Equus caballus DDX6 (RNA helicase) [F7CXI1]

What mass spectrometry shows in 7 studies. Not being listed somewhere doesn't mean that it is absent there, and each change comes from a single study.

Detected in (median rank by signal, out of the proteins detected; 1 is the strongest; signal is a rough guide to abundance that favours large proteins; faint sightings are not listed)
• myofibroblasts — #650 of 3200 (1 study)
• articular cartilage — #780 of 3000 (1 study)
• superficial digital flexor tendon — #1300 of 4600 (1 study)
• common digital extensor tendon — #1200 of 3800 (1 study)
• endometrium — #860 of 2000 (1 study)
• deep digital flexor tendon — #1200 of 3900 (1 study)
• right ventricle — #1600 of 4600 (1 study)
• right atrium — #1700 of 3900 (2 studies, 1500 to 1900)
• left atrium — #1500 of 3100 (3 studies, 1500 to 1900)
• left ventricle — #1900 of 3600 (2 studies, 1800 to 1900)